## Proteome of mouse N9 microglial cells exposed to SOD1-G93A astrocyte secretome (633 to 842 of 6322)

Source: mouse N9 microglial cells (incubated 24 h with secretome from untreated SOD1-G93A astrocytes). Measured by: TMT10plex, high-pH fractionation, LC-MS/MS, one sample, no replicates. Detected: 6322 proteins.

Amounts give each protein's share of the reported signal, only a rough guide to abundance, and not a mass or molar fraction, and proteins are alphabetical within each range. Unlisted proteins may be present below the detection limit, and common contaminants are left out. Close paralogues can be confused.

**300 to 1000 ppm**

| gene name | description |
| --- | --- |
| Abca1 | Phospholipid-transporting ATPase ABCA1 |
| ABCB1B | ATP-binding cassette, sub-family B (MDR/TAP), member 1B |
| Abcf3 | ATP-binding cassette sub-family F member 3 |
| ACADL | Long-chain-specific acyl-CoA dehydrogenase, mitochondrial |
| Acads | Short-chain specific acyl-CoA dehydrogenase, mitochondrial |
| Acat1 | Acetyl-CoA acetyltransferase, mitochondrial |
| ACBD3 | Acyl-Coenzyme A binding domain containing 3, isoform CRA_b |
| Acot7 | Cytosolic acyl coenzyme A thioester hydrolase |
| Ada | Adenosine deaminase |
| Adh5 | Alcohol dehydrogenase class-3 |
| Adk | Adenosine kinase |
| AGL | Protein Agl |
| AI607873 | Protein AI607873 |
| AIFM1 | Apoptosis-inducing factor 1, mitochondrial |
| Ak2 | Adenylate kinase 2, mitochondrial |
| Aldh16a1 | Aldehyde dehydrogenase family 16 member A1 |
| Aldh18a1 | Delta-1-pyrroline-5-carboxylate synthase |
| Ampd2 | AMP deaminase 2 |
| Ankfy1 | Rabankyrin-5 |
| Anxa7 | Annexin A7 |
| Ap1g1 | AP-1 complex subunit gamma-1 |
| Ap2m1 | AP-2 complex subunit mu |
| Api5 | Apoptosis inhibitor 5 |
| Arg1 | Arginase-1 |
| Arhgap10 | Rho GTPase-activating protein 10 |
| Arpc5 | Actin-related protein 2/3 complex subunit 5 |
| ATP5F1 | ATP synthase F(0) complex subunit B1, mitochondrial |
| Atrx | Transcriptional regulator ATRX |
| Atxn10 | Ataxin-10 |
| Banf1 | Barrier-to-autointegration factor |
| Blmh | Bleomycin hydrolase |
| BLVRB | Biliverdin reductase B (Flavin reductase (NADPH)) |
| Cacybp | Calcyclin-binding protein |
| Ccar1 | Cell division cycle and apoptosis regulator protein 1 |
| CDK11B | Cyclin-dependent kinase 11B |
| Chchd3 | MICOS complex subunit Mic19 |
| Clpx | ATP-dependent clpX-like chaperone, mitochondrial |
| Coro7 | Coronin-7 |
| COX4I1 | Cytochrome c oxidase subunit 4 isoform 1, mitochondrial |
| Cox6b1 | Cytochrome c oxidase subunit 6B1 |
| Cpsf1 | Cleavage and polyadenylation specificity factor subunit 1 |
| Cpt2 | Carnitine O-palmitoyltransferase 2, mitochondrial |
| CTSS | Cathepsin S |
| DAB2 | Disabled homolog 2 |
| Ddost | Dolichyl-diphosphooligosaccharide--protein glycosyltransferase 48 kDa subunit |
| DDX47 | DEAD (Asp-Glu-Ala-Asp) box polypeptide 47 |
| Dhfr | Dihydrofolate reductase |
| Dhx29 | ATP-dependent RNA helicase DHX29 |
| DHX30 | Putative ATP-dependent RNA helicase DHX30 |
| DHX37 | DEAH (Asp-Glu-Ala-His) box polypeptide 37 |
| Dis3 | Exosome complex exonuclease RRP44 |
| Dnm2 | Dynamin-2 |
| Dock1 | Dedicator of cytokinesis protein 1 |
| Echs1 | Enoyl-CoA hydratase, mitochondrial |
| Eif2b3 | Translation initiation factor eIF2B subunit gamma |
| EIF3G | Eukaryotic translation initiation factor 3 subunit G |
| Eif4a3 | Eukaryotic initiation factor 4A-III |
| Eif4h | Eukaryotic translation initiation factor 4H |
| Elac2 | Zinc phosphodiesterase ELAC protein 2 |
| Emg1 | Ribosomal RNA small subunit methyltransferase NEP1 |
| Etfb | Electron transfer flavoprotein subunit beta |
| Farsa | Phenylalanine--tRNA ligase alpha subunit |
| FUBP1 | Far upstream element-binding protein 1 |
| Fyb1 | FYN-binding protein 1 |
| GAK | Cyclin-G-associated kinase |
| GM20390 | Nucleoside diphosphate kinase |
| Gnl2 | Nucleolar GTP-binding protein 2 |
| GPS1 | COP9 signalosome complex subunit 1 |
| GRB2 | Growth factor receptor-bound protein 2 |
| Hadh | Hydroxyacyl-coenzyme A dehydrogenase, mitochondrial |
| Hadhb | Trifunctional enzyme subunit beta, mitochondrial |
| HAT1 | Histone acetyltransferase type B catalytic subunit |
| Hdac1 | Histone deacetylase 1 |
| HMHA1 | Minor histocompatibility protein HA-1 |
| Hspa14 | Heat shock 70 kDa protein 14 |
| IDH3B | Isocitrate dehydrogenase |
| Igf2bp2 | Insulin-like growth factor 2 mRNA-binding protein 2 |
| Igf2r | Cation-independent mannose-6-phosphate receptor |
| Inf2 | Inverted formin-2 |
| INPPL1 | Phosphatidylinositol 3,4,5-trisphosphate 5-phosphatase 2 |
| Isyna1 | Inositol-3-phosphate synthase 1 |
| ITGAM | Integrin alpha-M |
| Ivns1abp | Influenza virus NS1A-binding protein homolog |
| KDM1A | Lysine-specific histone demethylase 1A |
| KTN1 | Kinectin |
| Lgals3bp | Galectin-3-binding protein |
| LRRC40 | Leucine rich repeat containing 40, isoform CRA_a |
| Lss | Lanosterol synthase |
| Ltn1 | E3 ubiquitin-protein ligase listerin |
| Maoa | Amine oxidase [flavin-containing] A |
| MATR3 | Matrin 3 |
| Mia3 | Transport and Golgi organization protein 1 homolog |
| Mmut | Methylmalonyl-CoA mutase, mitochondrial |
| MOV10 | Putative helicase MOV-10 |
| Mrps22 | Small ribosomal subunit protein mS22 |
| Mrps9 | Small ribosomal subunit protein uS9m |
| Msh2 | DNA mismatch repair protein Msh2 |
| Mtco2 | Cytochrome c oxidase subunit 2 |
| Mtor | Serine/threonine-protein kinase mTOR |
| Myo1c | Unconventional myosin-Ic |
| MYO1F | Myosin IF |
| Ncbp1 | Nuclear cap-binding protein subunit 1 |
| Nceh1 | Neutral cholesterol ester hydrolase 1 |
| Ncstn | Nicastrin |
| Ndufs2 | NADH dehydrogenase [ubiquinone] iron-sulfur protein 2, mitochondrial |
| NDUFV1 | NADH dehydrogenase [ubiquinone] flavoprotein 1, mitochondrial |
| NOC2L | Nucleolar complex protein 2 homolog |
| Npepps | Puromycin-sensitive aminopeptidase |
| NSDHL | NAD(P) dependent steroid dehydrogenase-like |
| Nup160 | Nuclear pore complex protein Nup160 |
| Nup50 | Nuclear pore complex protein Nup50 |
| Nup98 | Nuclear pore complex protein Nup98-Nup96 |
| Oat | Ornithine aminotransferase, mitochondrial |
| Oxct1 | Succinyl-CoA:3-ketoacid coenzyme A transferase 1, mitochondrial |
| Park7 | Parkinson disease protein 7 homolog |
| PCCA | Propionyl-CoA carboxylase alpha chain, mitochondrial |
| PCK2 | Phosphoenolpyruvate carboxykinase |
| Pdha1 | Pyruvate dehydrogenase E1 component subunit alpha, somatic form, mitochondrial |
| PDS5A | Sister chromatid cohesion protein PDS5 homolog A |
| PDXDC1 | MCG129810, isoform CRA_c |
| Pfkl | ATP-dependent 6-phosphofructokinase, liver type |
| Pgm2 | Phosphopentomutase |
| Pi4ka | Phosphatidylinositol 4-kinase alpha |
| Pitpnb | Phosphatidylinositol transfer protein beta isoform |
| Pld4 | 5'-3' exonuclease PLD4 |
| Pola1 | DNA polymerase alpha catalytic subunit |
| Prmt1 | Protein arginine N-methyltransferase 1 |
| Prp4k | Serine/threonine-protein kinase PRP4 homolog |
| PSMA1 | Proteasome subunit alpha type |
| Psmc4 | 26S proteasome regulatory subunit 6B |
| Psmd14 | 26S proteasome non-ATPase regulatory subunit 14 |
| Psme2 | Proteasome activator complex subunit 2 |
| RAB14 | RAB14 protein |
| Rab3gap1 | Rab3 GTPase-activating protein catalytic subunit |
| Rab8b | Ras-related protein Rab-8B |
| Rac2 | Ras-related C3 botulinum toxin substrate 2 |
| Ranbp1 | Ran-specific GTPase-activating protein |
| RBM19 | Probable RNA-binding protein 19 |
| RECQL | ATP-dependent DNA helicase Q1 |
| Renbp | N-acylglucosamine 2-epimerase |
| ROCK2 | Rho-associated protein kinase |
| Rpl17 | Large ribosomal subunit protein uL22 |
| Rpl28 | Large ribosomal subunit protein eL28 |
| Rpl35a | Large ribosomal subunit protein eL33 |
| Rpl36a | Large ribosomal subunit protein eL42 |
| Rpl9 | Large ribosomal subunit protein uL6 |
| RPN2 | Dolichyl-diphosphooligosaccharide--protein glycosyltransferase subunit 2 |
| Rps23 | Small ribosomal subunit protein uS12 |
| Rpsa | Small ribosomal subunit protein uS2 |
| Rrm1 | Ribonucleoside-diphosphate reductase large subunit |
| Ruvbl1 | RuvB-like 1 |
| Sap18b | Histone deacetylase complex subunit SAP18 |
| Sart3 | Spliceosome associated factor 3, U4/U6 recycling protein |
| Sbds | Ribosome maturation protein SBDS |
| SCAMP3 | Secretory carrier-associated membrane protein 3 |
| Scly | Selenocysteine lyase |
| Scp2 | Sterol carrier protein 2 |
| Seh1l | Nucleoporin SEH1 |
| Skic2 | Superkiller complex protein 2 |
| Slc25a12 | Electrogenic aspartate/glutamate antiporter SLC25A12, mitochondrial |
| Slco4a1 | Solute carrier organic anion transporter family member 4A1 |
| Smpdl3b | Acid sphingomyelinase-like phosphodiesterase 3b |
| Snu13 | NHP2-like protein 1 |
| SNX1 | Sorting nexin 1 |
| Snx2 | Sorting nexin-2 |
| Sod2 | Superoxide dismutase [Mn], mitochondrial |
| Sptlc2 | Serine palmitoyltransferase 2 |
| Srp54 | Signal recognition particle subunit SRP54 |
| Srp68 | Signal recognition particle subunit SRP68 |
| Srsf2 | Serine/arginine-rich splicing factor 2 |
| Srsf3 | Serine/arginine-rich splicing factor 3 |
| Srsf7 | Serine/arginine-rich splicing factor 7 |
| St13 | Hsc70-interacting protein |
| STAT1 | Signal transducer and activator of transcription |
| Stat6 | Signal transducer and transcription activator 6 |
| SYNJ1 | Synaptojanin-1 |
| Tcerg1 | Transcription elongation regulator 1 |
| Tecr | Very-long-chain enoyl-CoA reductase |
| Timm44 | Mitochondrial import inner membrane translocase subunit TIM44 |
| Tmed10 | Transmembrane emp24 domain-containing protein 10 |
| Tmem38b | Trimeric intracellular cation channel type B |
| Tnpo3 | Transportin-3 |
| Tomm40 | Mitochondrial import receptor subunit TOM40 homolog |
| TRAPPC8 | Protein Trappc8 |
| TRMT2A | tRNA (uracil-5-)-methyltransferase homolog A |
| Tsfm | Elongation factor Ts, mitochondrial |
| Txnrd1 | Thioredoxin reductase 1, cytoplasmic |
| UBA6 | Ubiquitin-like modifier-activating enzyme 6 |
| Ube3a | Ubiquitin-protein ligase E3A |
| Ubr2 | E3 ubiquitin-protein ligase UBR2 |
| UBR5 | E3 ubiquitin-protein ligase UBR5 |
| Umps | Uridine 5'-monophosphate synthase |
| USP4 | Ubiquitin carboxyl-terminal hydrolase 4 |
| USP7 | Ubiquitin carboxyl-terminal hydrolase 7 |
| Utp4 | U3 small nucleolar RNA-associated protein 4 homolog |
| UTRN | Protein Utrn |
| Vac14 | Protein VAC14 homolog |
| Vdac1 | Non-selective voltage-gated ion channel VDAC1 |
| VDAC3 | Protein Vdac3-ps1 |
| Vps50 | Syndetin |
| Wars1 | Tryptophan--tRNA ligase, cytoplasmic |
| Washc4 | WASH complex subunit 4 |
| Washc5 | WASH complex subunit 5 |
| WDR12 | Ribosome biogenesis protein WDR12 |
| Wdr3 | WD repeat-containing protein 3 |
| Wdr43 | WD repeat-containing protein 43 |
| Xpo5 | Exportin-5 |
| Xpo7 | Exportin-7 |
| Ywhaz | 14-3-3 protein zeta/delta |
| Znfx1 | NFX1-type zinc finger-containing protein 1 |